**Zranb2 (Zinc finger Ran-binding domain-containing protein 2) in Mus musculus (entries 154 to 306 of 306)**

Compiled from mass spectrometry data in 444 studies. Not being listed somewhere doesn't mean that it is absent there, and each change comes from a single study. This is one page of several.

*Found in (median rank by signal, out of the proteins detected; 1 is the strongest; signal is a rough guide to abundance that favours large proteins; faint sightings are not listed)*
prefrontal cortex — #2900 of 6200 (3 studies, 2500 to 3000)
mini-oocytes — #2900 of 6000 (1 study)
glomerular endothelial cells — #2400 of 4000 (1 study)
reprogrammed hepatocytes — #2300 of 3800 (1 study)
glomerulus — #3000 of 6200 (4 studies, 1700 to 4600)
mesangial cells — #2300 of 3500 (1 study)
AML cells — #2900 of 5600 (1 study)
Hoxb8 progenitor cells — #2700 of 4800 (1 study)
bone marrow-derived macrophages — #3100 of 6200 (7 studies, 2300 to 4100)
neural retina — #3100 of 6200 (2 studies, 2300 to 4000)
muscle — #2300 of 3500 (1 study)
heart — #2800 of 4900 (5 studies, 2100 to 3800)
calvaria — #2700 of 4600 (1 study)
KPK cells — #2400 of 3700 (1 study)
fibroblasts — #3200 of 6400 (2 studies, 2900 to 3500)
cultured hippocampal neurons — #2700 of 4400 (1 study)
hematopoietic progenitor cells — #3300 of 6600 (1 study)
C2C12 cells — #3200 of 6100 (2 studies, 1700 to 4600)
adipose tissue — #3300 of 6500 (1 study)
small intestine epithelium — #2700 of 4200 (2 studies, 2400 to 3000)
colon (Mus musculus with Citrobacter rodentium) — #2800 of 4700 (1 study)
macrophages — #3100 of 5500 (2 studies, 2600 to 3500)
spinal cord macrophages — #3800 of 8400 (1 study)
splenic red pulp macrophages — #3300 of 6400 (1 study)
cortical neurons (Mus musculus with West Nile virus) — #2900 of 4800 (1 study)
late 1-cell embryo — #3000 of 5200 (2 studies, 2800 to 3300)
blood basophils — #2500 of 3700 (1 study)
hypothalamus — #3400 of 6700 (4 studies, 3000 to 5000)
intestinal crypts — #2700 of 4100 (1 study)
calvarial osteoblasts — #2900 of 4800 (1 study)
bone marrow neutrophils — #2600 of 3700 (2 studies, 2400 to 2800)
late 2-cell embryo — #3100 of 5200 (2 studies, 2700 to 3500)
dorsal root ganglion — #3800 of 7900 (3 studies, 2500 to 4500)
LM3 cells — #3300 of 5800 (1 study)
spermatocytes — #3600 of 7000 (1 study)
liver — #3300 of 5700 (37 studies, middle half 2800 to 3700)
brain endothelial cells — #3200 of 5500 (1 study)
blood myeloid cells — #3400 of 6000 (1 study)
intestinal organoids — #3000 of 4600 (3 studies, 1600 to 4200)
hippocampal neurons — #3900 of 7300 (2 studies, 3500 to 4300)
glomeruli — #4500 of 9700 (1 study)
colon — #4100 of 8200 (4 studies, 1700 to 4400)
diaphragm — #3600 of 6100 (1 study)
gonadal white adipocytes — #4000 of 7600 (1 study)
sciatic nerve — #4000 of 7100 (2 studies, 3600 to 4400)
brown adipose tissue — #4000 of 7000 (2 studies, 3200 to 4700)
kidney tubules — #3800 of 6100 (2 studies, 3200 to 4400)
visceral adipose tissue — #3900 of 6400 (2 studies, 2400 to 5500)
astrocytes — #4200 of 6200 (1 study)
MIN6 cells — #5200 of 8300 (1 study)
intestinal epithelial cells — #4900 of 7300 (1 study)
subcutaneous adipose tissue — #5400 of 8700 (1 study)
kidney glomerulus — #5900 of 8800 (1 study)

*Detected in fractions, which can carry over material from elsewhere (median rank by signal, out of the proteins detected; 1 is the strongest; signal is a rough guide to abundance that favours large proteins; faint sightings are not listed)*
brain, RNA-bound proteins (XRNAX) — #150 of 670 (1 study)
early differentiated embryonic stem cells, chromatin — #610 of 4200 (1 study)
liver, nucleus — #580 of 2800 (1 study)
embryonic stem cells, chromatin — #640 of 3200 (5 studies, 270 to 880)
iKras PDAC cells, RNA-bound proteins (OOPS interface) — #560 of 2200 (1 study)
brain, nucleus — #690 of 3100 (1 study)
epiblast stem cells, chromatin — #870 of 4000 (1 study)
embryonic stem cells, mitotic chromosomes — #920 of 3100 (1 study)
liver, cytoplasm — #1600 of 6600 (1 study)
bone marrow, cytoplasm — #2100 of 8000 (1 study)
gonadal white adipocytes, culture medium — #2000 of 6900 (1 study)
cerebral cortex, cytosol — #2400 of 8200 (1 study)

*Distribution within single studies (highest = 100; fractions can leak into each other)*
blastocyst 100, morula 76, MII oocytes 54, 8-cell embryo 54, down to 4-cell embryo 43
liver nucleus 100, brain nucleus 66, liver pericentric heterochromatin 20, brain pericentric heterochromatin 2
microglia 100, BV-2 cells 29, cultured microglia 24
brain 100, kidney 57, liver 45
fractions of neural stem cells: cytosol 100, whole 49, nucleus 21

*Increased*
trametinib plus nintedanib (3 days) vs untreated, in secreted proteins in concentrated culture supernatant of mouse 9091 pancreatic cancer cells: quantified only in 9091 day 3 (n=3)
trametinib plus nintedanib (7 days) vs untreated, in secreted proteins in concentrated culture supernatant of mouse 9091 pancreatic cancer cells: quantified only in 9091 day 7 (n=3)
Myc knockout vs control, in splenic follicular B cells from mice, sorted and activated in culture with anti-IgM and IL-4 for 24 h: 2.2× (n=3)
LPS + IL-4 stimulation vs naive, in primary B cells from mouse lymph nodes, activated in culture: 1.5× (n=3)
activated vs naive, in primary B cells from mouse lymph nodes: 2.4× (n=3)
anti-CD40 (40 h) vs naive, in B cells purified from lymph nodes of adult C57BL/6 mice: 1.9× (n=3)
anti-IgM + anti-CD40 + IL-4 (40 h) vs naive, in B cells purified from lymph nodes of adult C57BL/6 mice: 1.5× (n=3)
LPS (24 h) vs untreated, in MARCKS knockout cells, in immortalized mouse macrophages with CRISPR MARCKS knockout: 2× (n=3)
4F mini-oocytes (day 21) vs in vivo fully grown oocytes, in oocyte-like cells (mini-oocytes) induced in culture from mouse embryonic stem cells vs fully grown oocytes collected from ovaries of mice: 2.1× (n=3)

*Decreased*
CD3/CD28 stimulation for 48 h vs not stimulated, Foxk1 knockout, in CD8+ T cells from wild-type mice: 1.5× (n=4)
wild-type C. rodentium-attached cells (6 dpi) vs uninfected, in EpCAM+ colonic epithelial cells sorted from distal colon of C57BL/6 mice: 1.6× (n=3)
CRM12 C. rodentium-attached cells (6 dpi) vs uninfected, in EpCAM+ colonic epithelial cells sorted from distal colon of C57BL/6 mice: 1.5× (n=3)
CYLD-deficient vs wild-type, day 4 of reprogramming, in mouse embryonic fibroblasts and early iPSC colonies during reprogramming with Yamanaka factors: 1.9× (n=3)
Ctu1 knockout vs control, both with 50 nM rapamycin, in mouse EPP2 pancreatic cancer cells with doxycycline-induced Cas9: 1.6× (n=5)
Elp3 knockout vs control, both with 50 nM rapamycin, in mouse EPP2 pancreatic cancer cells with doxycycline-induced Cas9: 1.9× (n=5)
extracellular Kdo2-lipid A (1 ng/mL, 24 h) vs untreated, in immortalized bone-marrow-derived macrophages from mice: 1.6× (n=3)
Pam3CSK4 priming then transfected lipid IVa vs untreated, in immortalized bone-marrow-derived macrophages from mice: 1.5× (n=3)
4 weeks vs 1 week of age, in kidney of C57BL/6J mice: 1.6× (n=10)
postnatal day 1 vs embryonic day 15.5, wild type, in whole lenses of postnatal day 1 C57BL/6J mice vs whole lenses of embryonic day 15.5 C57BL/6J mice: 1.5× (n=3)
osmotic stress (sucrose 450 mosm/L, 24 h) vs control medium, both mock transfected, in mouse embryonic fibroblast (MEF) cells: 1.8× (n=5)
osmotic stress (sucrose 450 mosm/L, 24 h) vs control medium, both Bpgm knockdown, in mouse embryonic fibroblast (MEF) cells: 1.7× (n=5)
valinomycin vs vehicle, in mouse NIH-3T3 fibroblasts: 3× (n=3)
postnatal day 15 vs day 10, in oocytes isolated from mouse ovaries: 1.7× (n=6)
24 h 2D culture of primary hepatocytes vs whole liver, in primary hepatocytes isolated from liver of adult male C57BL/6NTac mice and 2D-cultured vs liver of adult male C57BL/6NTac mice: 3.2× (n=8)
IL-4 (48 h) vs untreated, in mouse RAW264.7 macrophage cell line: 2.4× (n=3, technical repeats)
early diplotene vs late pachytene spermatocytes, in sorted male germ cells from mouse testis: 1.6× (n=3)
activated (CD11a-positive) vs control (CD11a-negative) CD4+ T cells, in wild-type mice, in flow-sorted splenic CD4+ T cells from Plasmodium chabaudi-infected mice at day 6 of infection: 1.6× (n=3)
activated (CD11a-positive) vs control (CD11a-negative) CD4+ T cells, in P2rx7 knockout mice, in flow-sorted splenic CD4+ T cells from Plasmodium chabaudi-infected mice at day 6 of infection: 2.4× (n=3)

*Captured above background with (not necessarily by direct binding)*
HA-IKZF1 wild-type pull-down vs control cells pull-down, in anti-HA pull-downs from mouse B3 pre-B cells: 17× (n=3)
NET RNA probe pull-down vs FLUC RNA probe pull-down, in lysates of differentiated mouse CAD cells: quantified only in CAD NET (n=4)
AP-2 alpha immunoprecipitation vs control IgG immunoprecipitation, in anti-AP-2 alpha and control IgG immunoprecipitates from cerebellum of 8-week-old wild-type mice: quantified only in AP-2 alpha IP (n=4)
MECP2 BioID pull-down vs luciferase BioID control, in BioID streptavidin pull-downs from cultured mouse cortical neurons: 2.8× (n=3)
EdU pulse vs DMSO control, harvested immediately, in streptavidin pull-downs of EdU-labelled DNA-bound proteins from murine polyomavirus-infected C57 mouse embryonic fibroblasts: quantified only in Pulse EdU (n=5)
TurboID pull-down vs general negative control, in TurboID streptavidin pull-downs from mouse embryonic fibroblast cells: 2.5× (n=5)
NET RNA probe pull-down vs FLUC RNA probe pull-down, in lysates of differentiated mouse Neuro-2a cells: quantified only in N2A NET (n=4)
Malat1 fragment 4 pull-down vs control RNA pull-down, in RNA pull-downs from nuclear extract of mouse NSC-34 cells: 3.7× (n=2)
Malat1 fragment 5 pull-down vs control RNA pull-down, in RNA pull-downs from nuclear extract of mouse NSC-34 cells: 4.1× (n=2)

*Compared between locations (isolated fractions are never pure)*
pericentric heterochromatin vs whole nuclei, brain, in Mus musculus brain: 23× lower (n=3)
brain capillary fraction vs whole brain lysate, in Mus musculus: 1.5× higher (n=4)
BFP-positive vs reporter-negative cells, in FACS-sorted cells from mouse embryonic stem cell-derived gastruloids: 1.8× lower (n=3)
kidney vs brain, in Mus musculus: 1.8× lower (n=2)
kidney vs liver, ZT4, in Mus musculus nuclear extract: 1.6× higher (n=3)
liver vs brain, in Mus musculus: 2.3× lower (n=2)
lung vs liver, ZT7, in Mus musculus nuclear extract: 1.6× lower (n=3)
nucleus vs whole cell input, in mouse neural stem cells: 2.2× lower (n=4)
nucleus vs cytosol, in mouse neural stem cells: 4.5× lower (n=4)
epithelial cell-enriched fraction vs whole jejunum tissue, in Mus musculus: 1.5× lower (n=9)
thymus vs spleen, in Mus musculus: 2.9× higher (n=3)

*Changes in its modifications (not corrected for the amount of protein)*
S120 phosphorylation (Q9R020): chronic insulin vs untreated, both insulin-stimulated, in mouse 3T3-L1 adipocytes differentiated in culture: 1.8× higher (n=4)
S153 phosphorylation (Q9R020): chronic insulin vs untreated, both insulin-stimulated, in mouse 3T3-L1 adipocytes differentiated in culture: 1.8× higher (n=4)
S153 phosphorylation (Q9R020): EPO vs untreated, wild-type JAK2, in mouse Ba/F3 pro-B cells expressing JAK2: 2.2× higher (n=4)
S153 phosphorylation (Q9R020): quizartinib (24 h) vs untreated, in mouse Ba/F3 cells expressing FLT3-ITD with the insertion in the juxtamembrane domain: 1.7× higher (n=4)
S181 phosphorylation (Q9R020): JAK2 V617F vs wild-type JAK2, both untreated, in mouse Ba/F3 pro-B cells expressing JAK2: 1.5× higher (n=4)
S181+S188 phosphorylation (Q9R020): TrkC D240A;D242A knock-in vs wild type, in cortex of 4-6 week-old mice: 1.3× higher (n=4)
S188 phosphorylation (Q9R020): chronic insulin vs untreated, both insulin-stimulated, in mouse 3T3-L1 adipocytes differentiated in culture: 2.1× higher (n=4)
S188 phosphorylation (Q9R020): EPO vs untreated, wild-type JAK2, in mouse Ba/F3 pro-B cells expressing JAK2: 1.5× higher (n=4)
S266 phosphorylation (Q9R020): pilocarpine-induced status epilepticus vs mock treatment, both 4 h after, diazepam given to both, in hippocampus of adult male C57BL/6N mice: 1.7× higher (n=4)
S266 phosphorylation (Q9R020): pilocarpine-induced status epilepticus vs mock treatment, both 24 h after, diazepam given to both, in hippocampus of adult male C57BL/6N mice: 2× higher (n=4)
S268 phosphorylation (Q9R020): pilocarpine-induced status epilepticus vs mock treatment, both 4 h after, diazepam given to both, in hippocampus of adult male C57BL/6N mice: 1.4× higher (n=4)
S279 phosphorylation (Q9R020): Ybx1 shRNA knockdown vs non-targeting shRNA, in mouse Ba/F3 pro-B cells expressing JAK2 V617F: quantified only in Ybx1 knockdown (n=4)
S280 phosphorylation (Q9R020): TrkC D240A;D242A knock-in vs wild type, in cortex of 4-6 week-old mice: 2× lower (n=4)
S288 phosphorylation (Q9R020): insulin (100 nM, 10 min) vs no insulin, in control cells, in mouse 3T3-L1 adipocytes differentiated in culture: 3.1× lower (n=6)
S288 phosphorylation (Q9R020): insulin (100 nM, 10 min) vs no insulin, in dexamethasone-treated cells, in mouse 3T3-L1 adipocytes differentiated in culture: 2.7× lower (n=4)
S288 phosphorylation (Q9R020): insulin (100 nM, 10 min) vs no insulin, in MPQ-treated cells, in mouse 3T3-L1 adipocytes differentiated in culture: 3× lower (n=4)
S288 phosphorylation (Q9R020): insulin (100 nM, 10 min) vs no insulin, in antimycin A-treated cells, in mouse 3T3-L1 adipocytes differentiated in culture: 2.3× lower (n=4)
S288 phosphorylation (Q9R020): pilocarpine-induced status epilepticus vs mock treatment, both 4 h after, diazepam given to both, in hippocampus of adult male C57BL/6N mice: 1.7× lower (n=4)
S288+S290+S294 phosphorylation (Q9R020): TrkC D240A;D242A knock-in vs wild type, in cortex of 4-6 week-old mice: 1.3× higher (n=4)
S290 phosphorylation (Q9R020): insulin stimulation vs no insulin, both untreated, in 3T3-L1 adipocytes differentiated in culture from fibroblasts: 2.2× lower (n=4)
S290 phosphorylation (Q9R020): LY2090314 (100 nM, 20 min) vs DMSO, in mouse 3T3-L1 adipocytes differentiated in culture: 2.4× lower (n=4)
S290 phosphorylation (Q9R020): insulin (100 nM, 10 min) vs no insulin, in control cells, in mouse 3T3-L1 adipocytes differentiated in culture: 2.1× lower (n=6)
S290 phosphorylation (Q9R020): insulin (100 nM, 10 min) vs no insulin, in dexamethasone-treated cells, in mouse 3T3-L1 adipocytes differentiated in culture: 1.8× lower (n=4)
S290 phosphorylation (Q9R020): insulin (100 nM, 10 min) vs no insulin, in TNF-treated cells, in mouse 3T3-L1 adipocytes differentiated in culture: 2.1× lower (n=4); this study has 4 more such comparisons
S290 phosphorylation (Q9R020): pilocarpine-induced status epilepticus vs mock treatment, both 4 h after, diazepam given to both, in hippocampus of adult male C57BL/6N mice: 1.4× lower (n=4)
S290 phosphorylation (Q9R020): BVD-523 vs no inhibitor, Erk1 R84S, day 3, in mouse NIH3T3 cell clones stably expressing human Erk1: 2.6× lower (n=3)
S293 phosphorylation (Q9R020): insulin (100 nM, 10 min) vs no insulin, in TNF-treated cells, in mouse 3T3-L1 adipocytes differentiated in culture: 2.8× lower (n=4)
S293 phosphorylation (Q9R020): chronic insulin vs untreated, both insulin-stimulated, in mouse 3T3-L1 adipocytes differentiated in culture: 2.3× higher (n=4)
S294 phosphorylation (Q9R020): LY2090314 (100 nM, 20 min) vs DMSO, in mouse 3T3-L1 adipocytes differentiated in culture: 2.2× lower (n=4)
S294 phosphorylation (Q9R020): insulin (100 nM, 10 min) vs no insulin, in control cells, in mouse 3T3-L1 adipocytes differentiated in culture: 2.1× lower (n=6)
S294 phosphorylation (Q9R020): insulin (100 nM, 10 min) vs no insulin, in dexamethasone-treated cells, in mouse 3T3-L1 adipocytes differentiated in culture: 1.8× lower (n=4)
S294 phosphorylation (Q9R020): insulin (100 nM, 10 min) vs no insulin, in TNF-treated cells, in mouse 3T3-L1 adipocytes differentiated in culture: 2.1× lower (n=4); this study has 4 more such comparisons
S294 phosphorylation (Q9R020): pilocarpine-induced status epilepticus vs mock treatment, both 4 h after, diazepam given to both, in hippocampus of adult male C57BL/6N mice: 1.3× lower (n=4)
S316 phosphorylation (Q9R020): TrkC D240A;D242A knock-in vs wild type, in cortex of 4-6 week-old mice: 2× lower (n=4)
S316+S318 phosphorylation (Q9R020): TrkC D240A;D242A knock-in vs wild type, in cortex of 4-6 week-old mice: 2× lower (n=4)